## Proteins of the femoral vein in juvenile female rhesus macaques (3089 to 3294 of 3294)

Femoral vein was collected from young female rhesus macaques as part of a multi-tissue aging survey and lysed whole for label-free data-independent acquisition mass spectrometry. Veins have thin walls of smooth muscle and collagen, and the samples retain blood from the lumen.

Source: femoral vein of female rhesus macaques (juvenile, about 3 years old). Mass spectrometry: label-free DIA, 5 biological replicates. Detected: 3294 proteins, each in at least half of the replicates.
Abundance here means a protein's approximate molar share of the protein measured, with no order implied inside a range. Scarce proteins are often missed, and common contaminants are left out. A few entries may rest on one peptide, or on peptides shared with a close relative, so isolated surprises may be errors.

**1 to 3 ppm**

| gene or accession | accession | protein name |
| --- | --- | --- |
| A0A1D5Q0A6 | A0A1D5Q0A6 |  |
| A0A1D5Q3N4 | A0A1D5Q3N4 |  |
| A0A1D5Q8Z9 | A0A1D5Q8Z9 |  |
| A0A1D5QCP1 | A0A1D5QCP1 |  |
| A0A1D5QGJ6 | A0A1D5QGJ6 |  |
| A0A1D5QNT4 | A0A1D5QNT4 |  |
| A0A1D5QSP8 | A0A1D5QSP8 |  |
| A0A1D5R233 | A0A1D5R233 |  |
| A0A1D5R6B2 | A0A1D5R6B2 |  |
| A0A1D5RCP6 | A0A1D5RCP6 |  |
| A0A1D5RK71 | A0A1D5RK71 |  |
| ADA | A0A1D5QEF0 | Adenosine deaminase |
| ALDH3B1 | A0A1D5QTX0 | Aldehyde dehydrogenase |
| ANKRD13A | G7N5G0 | Ankyrin repeat domain-containing protein 13A |
| ARHGEF12 | A0A1D5Q9F3 | Rho guanine nucleotide exchange factor 12 |
| ASAP2 | A0A1D5Q7M9 | ArfGAP with SH3 domain, ankyrin repeat and PH domain 2 |
| BCKDHB | F6QJG4 | 3-methyl-2-oxobutanoate dehydrogenase (2-methylpropanoyl-transferring) |
| BCS1L | F7HF82 | Mitochondrial chaperone BCS1 |
| CPT2 | F6SJN6 | Carnitine O-palmitoyltransferase 2, mitochondrial |
| CRMP1 | F7BMS3 | Dihydropyrimidinase-related protein 1 |
| CYP27A1 | F7HD06 | Cytochrome P450 family 27 subfamily A member 1 |
| DAB2 | G7MV49 | DAB adaptor protein 2 |
| DDHD2 | G7MZ47 | DDHD domain containing 2 |
| DENND10 | H9EVJ4 | DENN domain containing 10 |
| DNAJC9 | F6WGL3 | DnaJ homolog subfamily C member 9 |
| EGK_01591 | G7MEE3 | Kinase |
| EGK_05020 | G7NB76 | Peroxidasin |
| EGK_11631 | G7ML90 | Hepatocyte growth factor-like protein |
| EGK_13027 | G7NR42 | Synaptic vesicle membrane protein VAT-1-like protein-like protein |
| EGK_14023 | G7MM33 | Nicotinamide phosphoribosyltransferase |
| F6SMR4 | F6SMR4 |  |
| F6TS77 | F6TS77 |  |
| F6WZE8 | F6WZE8 |  |
| F6ZE75 | F6ZE75 |  |
| F7CZ30 | F7CZ30 |  |
| F7G2K5 | F7G2K5 |  |
| F7HN06 | F7HN06 |  |
| FAM114A2 | H9EVR8 | Protein FAM114A2 |
| FCSK | F7EJR2 | L-fucose kinase |
| FHOD1 | I0FR43 | FH1/FH2 domain-containing protein 1 |
| FNBP1L | F7C9G1 | Protein Dr1 |
| GNPDA2 | H9ENJ8 | Glucosamine-6-phosphate isomerase |
| IPO9 | F6TZU5 | Importin 9 |
| KLHDC4 | F6Q2X3 | Kelch domain containing 4 |
| LOC712324 | A0A1D5QNJ5 | COMM domain containing 4 |
| LOC714689 | F7GVU6 | Nuclear factor NF-kappa-B p100 subunit |
| MAFF | A0A1D5QFZ7 | MAF bZIP transcription factor F |
| MAP3K5 | F7G2W1 | mitogen-activated protein kinase kinase kinase |
| ME3 | H9FP20 | Malic enzyme |
| MLYCD | F7A0H2 | Malonyl-CoA decarboxylase, mitochondrial |
| MOB3A | F7GD10 | MOB kinase activator 3A |
| MTA2 | F7EC89 | Metastasis associated 1 family member 2 |
| MYCBP | A0A1D5QVN5 | MYC binding protein |
| MYG1 | F7HT82 | MYG1 exonuclease |
| NAA15 | F7EDH4 | N-alpha-acetyltransferase 15, NatA auxiliary subunit |
| NGLY1 | F6WC45 | Peptide-N(4)-(N-acetyl-beta-glucosaminyl)asparagine amidase |
| NOTCH3 | H9Z9C9 | Neurogenic locus notch homolog protein 3 |
| NUP160 | F7G010 | Nucleoporin 160 |
| PKN1 | A0A1D5QRX5 | Serine/threonine-protein kinase N1 |
| PLVAP | F6PPF4 | Plasmalemma vesicle associated protein |
| POLR2K | F7FMW4 | DNA-directed RNA polymerases I, II, and III subunit RPABC4 |
| RABGGTA | F7FK93 | Geranylgeranyl transferase type-2 subunit alpha |
| RAI14 | A0A1D5Q300 | Retinoic acid induced 14 |
| RANGAP1 | F6XVQ7 | Ran GTPase-activating protein 1 |
| RPS6KA3 | A0A1D5QWW8 | Ribosomal protein S6 kinase |
| RUFY1 | F6ZZA8 | RUN and FYVE domain-containing protein 1 |
| SHOC2 | A0A1D5Q2D5 | Leucine-rich repeat protein SHOC-2 |
| SKIC2 | A0A1D5Q9D5 | Superkiller complex protein 2 |
| SLC22A3 | F6TY97 | Solute carrier family 22 member 3 |
| SLFN5 | F6SZU8 | Schlafen family member 5 |
| STK4 | A0A1D5Q8L4 | Serine/threonine-protein kinase 4 |
| TNNC2 | A0A1D5Q682 | Troponin C, skeletal muscle |
| TXN2 | G7N3Q8 | Thioredoxin, mitochondrial |
| UEVLD | A0A1D5QFP8 | UEV and lactate/malate dehyrogenase domains |
| VPS53 | A0A1D5RFY2 | Vacuolar protein sorting-associated protein 53 homolog |
| ZMPSTE24 | A0A1D5Q518 | CAAX prenyl protease |

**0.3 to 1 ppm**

| id | protein id | protein |
| --- | --- | --- |
| A0A1D5Q197 | A0A1D5Q197 |  |
| A0A1D5Q2M3 | A0A1D5Q2M3 |  |
| A0A1D5Q7W6 | A0A1D5Q7W6 |  |
| A0A1D5Q8B0 | A0A1D5Q8B0 |  |
| A0A1D5Q8Y7 | A0A1D5Q8Y7 |  |
| A0A1D5QA91 | A0A1D5QA91 |  |
| A0A1D5QDB7 | A0A1D5QDB7 |  |
| A0A1D5QE22 | A0A1D5QE22 |  |
| A0A1D5QG92 | A0A1D5QG92 |  |
| A0A1D5QHI0 | A0A1D5QHI0 |  |
| A0A1D5QLD7 | A0A1D5QLD7 |  |
| A0A1D5QNG0 | A0A1D5QNG0 |  |
| A0A1D5QQL8 | A0A1D5QQL8 |  |
| A0A1D5QTK4 | A0A1D5QTK4 |  |
| A0A1D5QV47 | A0A1D5QV47 |  |
| A0A1D5QWD2 | A0A1D5QWD2 |  |
| A0A1D5QWI3 | A0A1D5QWI3 |  |
| A0A1D5R218 | A0A1D5R218 |  |
| A0A1D5R7H0 | A0A1D5R7H0 |  |
| A0A1D5R8R6 | A0A1D5R8R6 |  |
| A0A1D5RKD6 | A0A1D5RKD6 |  |
| ABHD11 | F7GT51 | sn-1-specific diacylglycerol lipase ABHD11 |
| ABI3 | F6PKZ0 | ABI gene family member 3 |
| ABR | F6Y9W7 | Active breakpoint cluster region-related protein |
| ADAR | A0A1D5QE96 | Double-stranded RNA-specific adenosine deaminase |
| ADPRH | F6REF0 | ADP-ribosylhydrolase ARH1 |
| ANKRD27 | F7H544 | Ankyrin repeat domain-containing protein 27 |
| ANO6 | F7GVV8 | Anoctamin |
| ARHGAP25 | F6TKS0 | Rho GTPase activating protein 25 |
| ARMT1 | F7H620 | Sugar phosphate phosphatase |
| ASMTL | H9G169 | N-acetylserotonin O-methyltransferase-like protein isoform 1 |
| ASRGL1 | F6SYY2 | Isoaspartyl peptidase/L-asparaginase |
| ATP6V1D | F7EFE2 | V-type proton ATPase subunit D |
| BCAT1 | A0A1D5Q6Y3 | Branched-chain-amino-acid aminotransferase |
| BCL2L13 | A0A1D5Q3M3 | BCL2 like 13 |
| BID | A0A1D5QH89 | BH3-interacting domain death agonist |
| CAMKK2 | A0A1D5QDC1 | calcium/calmodulin-dependent protein kinase |
| CARS2 | A0A1D5QPE8 | Probable cysteine--tRNA ligase, mitochondrial |
| CBX1 | F7GRX5 | Chromobox 1 |
| CCNY | A0A1D5Q0N1 | Cyclin Y |
| CLIC2 | F6YUR9 | Chloride intracellular channel protein 2 |
| COQ7 | A0A1D5REN3 | 5-demethoxyubiquinone hydroxylase, mitochondrial |
| COQ8A | F7F8M4 | Atypical kinase COQ8A, mitochondrial |
| DARS2 | F6UXG7 | Aspartate--tRNA ligase, mitochondrial |
| DFFA | F7HGW2 | DNA fragmentation factor subunit alpha |
| DGKA | A0A1D5Q1X3 | Diacylglycerol kinase |
| DNAJC10 | A0A1D5Q0W8 | DnaJ homolog subfamily C member 10 |
| DNAJC11 | F6RU29 | DnaJ heat shock protein family (Hsp40) member C11 |
| DPY30 | F7GJI8 | Protein dpy-30 homolog |
| DUOX1 | F7DQZ5 | NAD(P)H oxidase (H2O2-forming) |
| EGK_03638 | G7N6Y9 | LIM zinc-binding domain-containing protein |
| EGK_09527 | G7NKC6 | Serine/threonine-protein phosphatase 4 regulatory subunit 1 |
| EGK_12329 | G7NQR3 | Tryptase alpha-1 |
| EGK_12444 | G7NPI4 | Sarcalumenin |
| EGK_17525 | G7MXJ1 | Paracingulin |
| EGK_17836 | G7MVY6 | CREB-regulated transcription coactivator 3 |
| EGK_18480 | G7MZ15 | Modulator of apoptosis 1 |
| EGK_18995 | G7MZG3 | Armadillo repeat-containing protein 1 |
| EGK_20222 | G8F144 | Ig-like domain-containing protein |
| ELP1 | F6TAF3 | Elongator complex protein 1 |
| ERICH4 | F6Z1E5 | 2-oxoisovalerate dehydrogenase subunit alpha |
| ERMP1 | F7G2I9 | Endoplasmic reticulum metallopeptidase 1 |
| F6QKR4 | F6QKR4 |  |
| F6R8Q0 | F6R8Q0 |  |
| F6TU25 | F6TU25 |  |
| F6UFP2 | F6UFP2 |  |
| F6WI08 | F6WI08 |  |
| F6YYY3 | F6YYY3 |  |
| F7AS16 | F7AS16 |  |
| F7BVK0 | F7BVK0 |  |
| F7C878 | F7C878 |  |
| FARSA | A0A1D5Q1V6 | Phenylalanine--tRNA ligase alpha subunit |
| GAMT | H9EWR2 | Guanidinoacetate N-methyltransferase |
| HTT | F6VQZ3 | Huntingtin |
| IRF2BP2 | H9Z8K7 | Interferon regulatory factor 2 binding protein 2 |
| KEL | F7HPX7 | Kell metallo-endopeptidase |
| LEPROT | A0A1D5QKZ6 | Leptin receptor gene-related protein |
| LRCH3 | A0A1D5QCK2 | Leucine rich repeats and calponin homology domain containing 3 |
| LRRC8A | F7E1A8 | Volume-regulated anion channel subunit LRRC8A |
| MAP2K6 | A0A1D5RHD1 | mitogen-activated protein kinase kinase |
| MPP7 | A0A1D5QS22 | MAGUK p55 subfamily member 7 |
| MRPL49 | F6ZWE1 | Large ribosomal subunit protein mL49 |
| MYD88 | A0A1D5QD46 | Myeloid differentiation primary response protein MyD88 |
| NAGA | A0A1D5R1R4 | Alpha-galactosidase |
| NAT1 | A0A218KU48 | arylamine N-acetyltransferase |
| NBL1 | A0A1D5Q2D2 | Neuroblastoma suppressor of tumorigenicity 1 |
| NDUFAF3 | F6VXY8 | NADH dehydrogenase [ubiquinone] 1 alpha subcomplex assembly factor 3 |
| NDUFAF4 | F6ZAR5 | NADH dehydrogenase [ubiquinone] 1 alpha subcomplex assembly factor 4 |
| NEDD4 | F7GSD1 | E3 ubiquitin-protein ligase |
| NEFL | F7ED68 | Neurofilament light polypeptide |
| NEU1 | F7EZS0 | Sialidase-1 |
| NISCH | A0A1D5QEX1 | Nischarin |
| NPC1 | A0A1D5Q618 | NPC intracellular cholesterol transporter 1 |
| NUB1 | F7H5E5 | NEDD8 ultimate buster 1 |
| NUDT12 | F7H9P5 | NAD-capped RNA hydrolase NUDT12 |
| OLFM4 | F7H4W7 | Olfactomedin 4 |
| PADI2 | G7MH55 | Protein-arginine deiminase |
| PCID2 | H9EUI7 | PCI domain-containing protein 2 |
| PFDN1 | F7FK57 | Prefoldin subunit 1 |
| PHYKPL | F6XR52 | 5-phosphohydroxy-L-lysine phospho-lyase |
| PI4K2A | A0A1D5QJT5 | Phosphatidylinositol 4-kinase type 2 |
| PITPNC1 | A0A1D5Q921 | Cytoplasmic phosphatidylinositol transfer protein 1 |
| PLCD4 | F6U8W4 | CCR4-NOT transcription complex subunit 9 |
| PNN | G7MXN2 | Pinin |
| PODXL | F7HPD4 | Podocalyxin |
| PRC1 | A0A1D5Q056 | Protein regulator of cytokinesis 1 |
| RBBP4 | A0A1D5RC03 | RB binding protein 4, chromatin remodeling factor |
| RFC4 | F6S9R5 | Replication factor C subunit 4 |
| RNF213 | A0A1D5Q1N5 | E3 ubiquitin-protein ligase RNF213 |
| RPA3 | F6TGA8 | Replication protein A 14 kDa subunit |
| S100A16 | H9H337 | Protein S100-A16 |
| SEC24D | F7FBH2 | SEC24 homolog D, COPII coat complex component |
| SERPINE1 | F6Y5D7 | Plasminogen activator inhibitor 1 |
| SMU1 | F6WPA8 | WD40 repeat-containing protein SMU1 |
| SNX4 | F6TZZ6 | Sorting nexin-4 |
| STK39 | A0A1D5Q9U6 | non-specific serine/threonine protein kinase |
| TAOK1 | H9ENH7 | non-specific serine/threonine protein kinase |
| TBC1D5 | A0A1D5Q232 | TBC1 domain family member 5 |
| THUMPD1 | F6Z305 | THUMP domain-containing protein 1 |
| TNFAIP2 | F7DZ56 | Tumor necrosis factor alpha-induced protein 2 |
| TRAM1 | F7GCV4 | Translocating chain-associated membrane protein |
| TSPYL5 | H9G137 | Testis-specific Y-encoded-like protein 5 |
| VPS18 | F7G761 | Vacuolar protein sorting-associated protein 18 homolog |
| WIPI1 | F7F2W8 | WD repeat domain phosphoinositide-interacting protein 1 |
| XPOT | F7DBX8 | Exportin-T |

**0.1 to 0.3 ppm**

| id | name |
| --- | --- |
| A0A1D5RL85 |  |
| F6WCD0 |  |
| MYO5A | Unconventional myosin-Va |
| ZNF22 | Zinc finger protein 22 |

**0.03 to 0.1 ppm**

| gene | accession | description |
| --- | --- | --- |
| CLUH | A0A1D5QEG3 | Clustered mitochondria protein homolog |